Plasmodium falciparum PF3D7_1468100 Kelch domain-containing protein, putative

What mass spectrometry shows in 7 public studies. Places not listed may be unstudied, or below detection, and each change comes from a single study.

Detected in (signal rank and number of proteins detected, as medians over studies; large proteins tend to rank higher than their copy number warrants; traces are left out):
  cultured cells (Plasmodium falciparum with Homo sapiens) | no. 250 of 2500 (1 study)
  gametocytes | no. 420 of 4300 (1 study)
  asexual blood stage (Plasmodium falciparum with Homo sapiens) | no. 580 of 5900 (1 study)
  cultured cells | no. 540 of 3800 (2 studies, 360 to 720)
  stage V gametocytes | no. 1600 of 2300 (1 study)

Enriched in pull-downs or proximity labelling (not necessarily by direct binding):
  GFP-trap pull-downs from nuclear extract of mixed-stage asexual Plasmodium falciparum 3D7 parasites | PF3D7_0306100-GFP pull-down vs control beads | 2.2-fold (n=4)
  GFP-trap pull-downs from nuclear extract of mixed-stage asexual Plasmodium falciparum 3D7 parasites | PF3D7_1225200-GFP pull-down vs control beads | 2.2-fold (n=4)
  anti-HA immunoprecipitates from Plasmodium falciparum DiCre clone II3 parasites in human erythrocytes at 16 h post-invasion | PfAP2-P-3HA pull-down vs control pull-down | 17-fold (n=3)